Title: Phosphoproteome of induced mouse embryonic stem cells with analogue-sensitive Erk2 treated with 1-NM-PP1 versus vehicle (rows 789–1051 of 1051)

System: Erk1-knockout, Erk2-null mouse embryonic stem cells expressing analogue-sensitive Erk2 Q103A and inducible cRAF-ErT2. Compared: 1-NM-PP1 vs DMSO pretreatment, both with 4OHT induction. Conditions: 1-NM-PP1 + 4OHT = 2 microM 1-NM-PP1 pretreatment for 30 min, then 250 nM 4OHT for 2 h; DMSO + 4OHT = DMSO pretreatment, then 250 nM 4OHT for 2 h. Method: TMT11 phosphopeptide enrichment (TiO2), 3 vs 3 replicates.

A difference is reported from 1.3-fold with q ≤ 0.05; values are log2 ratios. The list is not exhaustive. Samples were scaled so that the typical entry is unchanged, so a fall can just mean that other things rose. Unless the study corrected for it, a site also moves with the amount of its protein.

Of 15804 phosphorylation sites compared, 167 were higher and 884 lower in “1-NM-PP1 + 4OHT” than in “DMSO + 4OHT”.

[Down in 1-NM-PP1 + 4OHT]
gene_name	site	accession	log2_fold_change	q
Arhgap19	S422	Q8BRH3	-0.8	0.008
Cep192	S141	E9Q4Y4	-0.8	0.02
Eme1	S15	Q8BJW7	-0.8	0.02
Ncapd2	S1320	Q8K2Z4	-0.8	0.005
Ahnak	S5553	E9Q616	-0.8	0.01
Mark2	S40	Q05512	-0.8	0.008
Sec22b	S137	O08547	-0.8	0.006
Mib2	S251	Q8R516	-0.8	0.01
Skt	S1686	A2AQ25	-0.8	0.006
Syn1	S438	O88935	-0.8	0.05
Evl	S347	P70429	-0.8	0.03
Pcm1	S386	Q9R0L6	-0.8	0.02
Uxt	S155	Q9WTZ0	-0.8	0.02
Numa1	T1982	E9Q7G0	-0.8	0.01
Fam193a	S293	Q8CGI1	-0.8	0.008
RBPMS	T118	Q93062	-0.8	0.04
Huwe1	S3922 and/or T3927 and/or T3930	Q7TMY8	-0.8	0.03
Ethe1	S14	Q9DCM0	-0.8	0.03
Ranbp2	T2342	Q9ERU9	-0.8	0.01
Kmt2a	S2202	P55200	-0.8	0.01
Sipa1l1	S288	Q8C0T5	-0.7	0.01
Cep85	S50	Q8BMK0	-0.7	0.01
Spg11	S1932	Q3UHA3	-0.7	0.02
Epha2	S902	Q03145	-0.7	0.008
Irf2bpl	S637	Q8K3X4	-0.7	0.006
Arhgef12	S1327	Q8R4H2	-0.7	0.02
Setd1a	S1160	E9PYH6	-0.7	0.01
Irf2bpl	S636	Q8K3X4	-0.7	0.01
Huwe1	S1903	Q7TMY8	-0.7	0.007
Hdgfl2	S450	Q3UMU9	-0.7	0.02
Son	S94	Q9QX47	-0.7	0.02
Hdgfl2	S454	Q3UMU9	-0.7	0.01
Rasgrp2	S563	Q9QUG9	-0.7	0.01
Pcif1	S143	P59114	-0.7	0.009
Ubr4	S212	A2AN08	-0.7	0.008
Cenpu	S182	Q8C4M7	-0.7	0.005
Dnajc6	S595	Q80TZ3	-0.7	0.007
Znf507	S475	Q6ZPY5	-0.7	0.04
Afdn	S1143	Q9QZQ1	-0.7	0.02
Ahctf1	T1954	Q8CJF7	-0.7	0.05
Cbl	S450	P22682	-0.7	0.007
Dab2ip	S992	Q3UHC7	-0.7	0.02
Sec16a	S1995	E9QAT4	-0.7	0.01
Maged1	S319	Q9QYH6	-0.7	0.02
Tpr	T727	F6ZDS4	-0.7	0.01
Slc9a1	S730	Q61165	-0.7	0.02
Usp36	T577	B1AQJ2	-0.7	0.01
Ubr4	S208	A2AN08	-0.7	0.007
Rab3il1	S180	Q8VDV3	-0.7	0.01
Garre1	S662	Q8C5X1	-0.7	0.006
Gkap1	S97	Q9JMB0	-0.7	0.04
Smarca5	S136	Q91ZW3	-0.7	0.02
Nhsl3	S870	A2A7S8	-0.7	0.005
Nol9	T91	Q3TZX8	-0.7	0.04
Prag1	S720	Q571I4	-0.7	0.007
Znf521	S608	Q6KAS7	-0.7	0.04
Tarbp2	S151	P97473	-0.7	0.01
Rilpl1	S7	Q9JJC6	-0.7	0.008
Srpk2	S487	O54781	-0.7	0.01
Kat6b	T358	Q8BRB7	-0.7	0.01
Smarca5	T112	Q91ZW3	-0.7	0.02
Zfr	S1054	O88532	-0.7	0.01
Zmym2	S112	Q9CU65	-0.7	0.02
Mdc1	S1170 and/or S1176	Q5PSV9	-0.7	0.03
Kmt2d	T2596	Q6PDK2	-0.7	0.03
Herc1	S2721	E9PZP8	-0.7	0.01
Ska3	S144	Q8C263	-0.7	0.03
Mki67	S128	E9PVX6	-0.7	0.01
Marf1	S715	Q8BJ34	-0.7	0.03
Gab1	S251	Q9QYY0	-0.7	0.02
Smg6	S483	P61406	-0.7	0.01
Reps1	S272	O54916	-0.7	0.03
Rad18	S99	Q9QXK2	-0.7	0.006
Cep170/Plin5	S1152	Q6A065	-0.7	0.01
Acaca	S25	Q5SWU9	-0.7	0.03
Znf638	S1571	Q61464	-0.7	0.01
Chd1	S1678	P40201	-0.7	0.02
SENP2	S333	Q9HC62	-0.7	0.01
Rad18	S103	Q9QXK2	-0.7	0.006
Synj1	S1350	Q8CHC4	-0.7	0.02
Rhbdf2	S295 and/or S298	Q80WQ6	-0.7	0.01
PI4KA	S257	P42356	-0.7	0.01
Ahctf1	S1930	Q8CJF7	-0.7	0.009
Tut4	S176	B2RX14	-0.7	0.03
Lin28a	S200	Q8K3Y3	-0.7	0.02
Ehbp1	S378	Q69ZW3	-0.7	0.04
Rrp7a	S99	Q9D1C9	-0.7	0.007
Lmnb1	T21	P14733	-0.7	0.04
Erbb2	S1103	P70424	-0.7	0.02
Tpx2	S737	A2APB8	-0.7	0.02
Zfp36l2/Zfp36l1	S480	P23949	-0.7	0.008
Aff4	S831	Q9ESC8	-0.7	0.03
Hdac6	S21	Q9Z2V5	-0.7	0.02
Ivns1abp	S329	Q920Q8	-0.7	0.05
Wdr3	S333	Q8BHB4	-0.7	0.03
Aagab	S211	Q8R2R3	-0.7	0.02
Zic5	S559	Q7TQ40	-0.7	0.04
Prrc2c	S901	Q3TLH4	-0.7	0.01
Med24	S871	Q99K74	-0.7	0.01
Tpr	T2205	F6ZDS4	-0.7	0.02
Shroom2	T137	A2ALU4	-0.7	0.03
HNRNPA2B1	S341	P22626	-0.7	0.03
Mga	S448	A2AWL7	-0.7	0.008
Atg2b	S496	Q80XK6	-0.7	0.03
Pkp4	S511	Q68FH0	-0.7	0.03
Bub1b	S535	Q9Z1S0	-0.7	0.03
Akap1	S101	O08715	-0.6	0.02
Ehmt2	S285 and/or S289	Q9Z148	-0.6	0.03
Lmnb1	S17	P14733	-0.6	0.05
Rrp1b	S698	Q91YK2	-0.6	0.04
Cep135	S1122	Q6P5D4	-0.6	0.01
Pi4k2a	S51	Q2TBE6	-0.6	0.02
Mcf2l	S621	Q64096	-0.6	0.01
Alg13	S440	Q9D8C3	-0.6	0.02
Map1b	S343	P14873	-0.6	0.01
Nck1	S85	Q99M51	-0.6	0.01
Fgd1	S714	P52734	-0.6	0.03
Ilf3	T592	Q9Z1X4	-0.6	0.01
Rrp1b	S528	Q91YK2	-0.6	0.04
Trappc12	T302	Q8K2L8	-0.6	0.04
Acaca	S5	Q5SWU9	-0.6	0.01
Map4k1	S405	P70218	-0.6	0.02
Pdlim7	S209	Q3TJD7	-0.6	0.03
EPB41L1	S544	Q9H4G0	-0.6	0.01
Pitpnc1	T278	Q8K4R4	-0.6	0.01
Ndc1	S434	Q8VCB1	-0.6	0.02
Slx9	S38	P58468	-0.6	0.02
Anln	S293	Q8K298	-0.6	0.04
Tanc1	S204	Q0VGY8	-0.6	0.05
Rab11fip5	T305	Q8R361	-0.6	0.03
Pcnt	S1437	P48725	-0.6	0.03
Mtcl1	S541	Q3UHU5	-0.6	0.03
Erf	S21	P70459	-0.6	0.02
C2cd5	S305	Q7TPS5	-0.6	0.01
Gon4l	S424	Q9DB00	-0.6	0.02
Rtn4	T171	Q99P72	-0.6	0.03
Washc2	S873	Q6PGL7	-0.6	0.02
Zzef1	S1535 and/or S1538	Q5SSH7	-0.6	0.03
Tp53bp1	S763	P70399	-0.6	0.02
Xrn1	S1382	P97789	-0.6	0.03
Numa1	T1976	E9Q7G0	-0.6	0.01
Golga5	S153	Q9QYE6	-0.6	0.01
STAT3	T716	P40763	-0.6	0.02
Znf521	S605	Q6KAS7	-0.6	0.02
Ank3	S917	G5E8K5	-0.6	0.01
Sgtb	S297	Q8VD33	-0.6	0.02
CSNK1A1	T321	P48729	-0.6	0.02
Nhsl3	S959	A2A7S8	-0.6	0.04
Carmil1	S1294	Q6EDY6	-0.6	0.01
Tacc2	S519	Q9JJG0	-0.6	0.03
Ranbp3	S62	Q9CT10	-0.6	0.02
Samd4b	S585 and/or S593	Q80XS6	-0.6	0.03
Kif18b	S558 and/or S561	Q6PFD6	-0.6	0.01
Ptdss2	S12	Q9Z1X2	-0.6	0.03
Igf2r	S2393	Q07113	-0.6	0.01
PCBP1	S190	Q15365	-0.6	0.01
Nr0b1	S241	Q61066	-0.6	0.02
Rrp1b	T527	Q91YK2	-0.6	0.02
Fndc3b	Y268	Q6NWW9	-0.6	0.04
Ahctf1	T1933	Q8CJF7	-0.6	0.04
Ahctf1	S1928	Q8CJF7	-0.6	0.01
Tacc2	S763	Q9JJG0	-0.6	0.03
Tcf20	S1389	Q9EPQ8	-0.6	0.05
Dennd2b	S462	Q924W7	-0.6	0.04
Phip	S674	Q8VDD9	-0.6	0.03
Cdc27	S365	A2A6Q5	-0.6	0.05
Mtcl1	T613	Q3UHU5	-0.6	0.02
Cobl	S332	Q5NBX1	-0.6	0.04
Shroom3	S1217	Q9QXN0	-0.6	0.03
Pals2	S110	Q9JLB0	-0.6	0.04
H2ax	S140	P27661	-0.6	0.05
HOOK3	S238	Q86VS8	-0.6	0.05
Ppp1r12a	T596	Q9DBR7	-0.6	0.04
Tnfaip3	S571	Q60769	-0.6	0.02
Mtcl1	T611	Q3UHU5	-0.6	0.02
Rhbdf2	S60	Q80WQ6	-0.6	0.02
Slc9a1	S801	Q61165	-0.6	0.02
PTK2	S910	Q05397	-0.6	0.05
Thrap3	S257	Q569Z6	-0.6	0.04
Cep55	S434	Q8BT07	-0.6	0.03
Pdpk1	S38	Q9Z2A0	-0.6	0.03
Tmem209	S265	Q8BRG8	-0.6	0.03
Ppp1r18	S212	Q8BQ30	-0.6	0.03
Srpk2	T485	O54781	-0.5	0.01
Tmem131	S1601	O70472	-0.5	0.03
Rexo1	S487	Q7TT28	-0.5	0.05
Wnk3	S1595	Q80XP9	-0.5	0.02
Supt20h	S515	Q7TT00	-0.5	0.03
Plekha7	S601	Q3UIL6	-0.5	0.03
Tns3	S844	Q5SSZ5	-0.5	0.02
Ahctf1	T1209	Q8CJF7	-0.5	0.03
Pak1	S223	O88643	-0.5	0.03
Ercc6l	S980	Q8BHK9	-0.5	0.02
Lig1	S65	P37913	-0.5	0.03
Arfgef2	S621	A2A5R2	-0.5	0.02
Spindoc	S122	Q05AH6	-0.5	0.04
Otud4	S1000	B2RRE7	-0.5	0.04
Ostf1	S203	Q62422	-0.5	0.02
TCF4	S92	P15884	-0.5	0.05
Gigyf1	S28	Q99MR1	-0.5	0.03
Gatad2a	T185	Q8CHY6	-0.5	0.04
Scrib	T1353	Q80U72	-0.5	0.05
Emg1	S16	O35130	-0.5	0.04
H3-3A/H3-5/H3C1/…	S11	P84243	-0.5	0.03
CNOT1	S1481	A5YKK6	-0.5	0.05
Ska3	S154	Q8C263	-0.5	0.02
Slc9a1	S707	Q61165	-0.5	0.02
Pdcd4	S457	Q61823	-0.5	0.04
Mybl2	S424	P48972	-0.5	0.02
Prr14l	S578	E9Q7C4	-0.5	0.02
Zc3h3	S917	Q8CHP0	-0.5	0.04
Psmd1	T273	Q3TXS7	-0.5	0.03
Ahctf1	S1931	Q8CJF7	-0.5	0.04
Evl	S244	P70429	-0.5	0.04
Sntb2	S373	Q61235	-0.5	0.04
Usp10	S223	P52479	-0.5	0.03
Eps8l2	S204	Q99K30	-0.5	0.05
Afdn	S1211	Q9QZQ1	-0.5	0.04
Pi4k2a	S47	Q2TBE6	-0.5	0.03
Fermt2	S199	Q8CIB5	-0.5	0.02
Supt20h	S520	Q7TT00	-0.5	0.04
Ubr4	S178	A2AN08	-0.5	0.03
Rttn	S302 and/or S306	Q8R4Y8	-0.5	0.03
Flna	S16	Q8BTM8	-0.5	0.02
Phf3	S1112	B2RQG2	-0.5	0.03
Spdl1	S558	Q923A2	-0.5	0.03
Zbtb21	T453	E9Q444	-0.5	0.03
Rest	S760	Q8VIG1	-0.5	0.03
Arid2	S635	E9Q7E2	-0.5	0.03
Nabp1	S170	Q8BGW5	-0.5	0.05
Mdc1	S1104	Q5PSV9	-0.5	0.04
EPB41L1	S541	Q9H4G0	-0.5	0.04
Pcif1	S144	P59114	-0.5	0.02
ARK2N	S69	Q96B23	-0.5	0.04
Asap1	S1045	Q9QWY8	-0.5	0.04
Wwc1	S523	Q5SXA9	-0.5	0.05
Araf	Y155	P04627	-0.5	0.03
Kmt2c	S113	Q8BRH4	-0.5	0.04
Bclaf3	S307	A2AG58	-0.5	0.04
Mdc1	T1290	Q5PSV9	-0.5	0.04
Larp4	S69	Q8BWW4	-0.5	0.04
Pdxdc1	T691	Q99K01	-0.5	0.04
Parg	S135	O88622	-0.5	0.03
Srrm2	S2224	Q8BTI8	-0.5	0.04
Tanc1	T208	Q0VGY8	-0.5	0.02
Eps8l2	S217	Q99K30	-0.5	0.02
Ncapd2	T1319	Q8K2Z4	-0.5	0.02
Ctu1	S416	Q99J10	-0.4	0.05
Tasor2	T697	Q5DTT3	-0.4	0.04
Zfp719	S148	Q8BIV1	-0.4	0.05
Map1b	S1384	P14873	-0.4	0.03
Prrc2a	S1217	Q7TSC1	-0.4	0.04
COPA	S179	P53621	-0.4	0.04
Msh6	S79	P54276	-0.4	0.05
Tasor2	S698	Q5DTT3	-0.4	0.04
Tjp3	S343	Q9QXY1	-0.4	0.05
Tp53bp1	S1115	P70399	-0.4	0.05
Akap8	S72	Q9DBR0	-0.4	0.03
Ccdc88c	S1992	Q6VGS5	-0.4	0.04
Palb2	S700	Q3U0P1	-0.4	0.04
COPA	S173	P53621	-0.4	0.05
PCNP	T139	Q8WW12	-0.4	0.05
Camsap3	S334	Q80VC9	-0.4	0.04